## ITGA7 Integrin subunit alpha 7 in Sus scrofa

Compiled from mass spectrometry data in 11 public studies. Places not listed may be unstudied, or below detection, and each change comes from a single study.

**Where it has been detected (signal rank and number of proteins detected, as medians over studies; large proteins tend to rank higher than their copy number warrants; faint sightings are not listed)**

  heart — rank 460 of 2400 (1 study)
  longissimus dorsi muscle — rank 880 of 5100 (1 study)
  fermented sausage (Sus scrofa with Lactococcus lactis) — rank 580 of 1900 (1 study)
  breast — rank 720 of 2200 (1 study)
  heart left ventricle — rank 1000 of 2400 (2 studies, 790 to 1200)
  skeletal muscle — rank 1300 of 3000 (1 study)
  lung — rank 2600 of 4600 (1 study)
  caudate nucleus — rank 3400 of 5100 (1 study)
  lung — rank 3700 of 6100 (1 study)
  pancreas — rank 4400 of 6900 (1 study)

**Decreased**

  longissimus dorsi muscle of large-body Lijiang pigs | 6 months vs 0 months old, large-body Lijiang pigs | 1.6x (n=3)